**MPK6 (Mitogen-activated protein kinase 6), Oryza sativa [Q336X9]**

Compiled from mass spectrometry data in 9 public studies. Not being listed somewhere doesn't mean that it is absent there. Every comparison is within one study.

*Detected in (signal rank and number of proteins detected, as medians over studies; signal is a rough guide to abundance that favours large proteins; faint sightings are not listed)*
* leaf (Oryza sativa with Magnaporthe oryzae) [#480 of 2300 (1 study)]
* leaf [#1200 of 6800 (6 studies, 800 to 3900)]
* seed [#1500 of 6000 (1 study)]
* seedling [#1300 of 4200 (1 study)]
* shoot [#1700 of 4300 (1 study)]
* shoot (Oryza sativa with Rhizoctonia solani) [#1700 of 4300 (1 study)]
* anther [#1200 of 1700 (1 study)]